# Trypanosoma cruzi TCDM_02425 – 1,2-Dihydroxy-3-keto-5-methylthiopentene dioxygenase

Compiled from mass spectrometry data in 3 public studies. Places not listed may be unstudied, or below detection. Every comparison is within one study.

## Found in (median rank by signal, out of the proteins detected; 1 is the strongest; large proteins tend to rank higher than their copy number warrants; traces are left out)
- cultured cells; rank 1300 of 3200 (3 studies, 750 to 1300)
- cultured cells (Trypanosoma cruzi with Rattus norvegicus); rank 1900 of 3100 (1 study)

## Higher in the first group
- metacyclic trypomastigotes vs epimastigotes [Trypanosoma cruzi Sylvio X10 metacyclic trypomastigotes purified from culture vs Trypanosoma cruzi Sylvio X10 epimastigotes from axenic culture]: 3.1x (n=4)
- cell-derived trypomastigotes vs epimastigotes [Trypanosoma cruzi Sylvio X10 cell culture-derived trypomastigotes from infected H9-C2 cardiomyocyte cultures vs Trypanosoma cruzi Sylvio X10 epimastigotes from axenic culture]: 3.6x (n=4)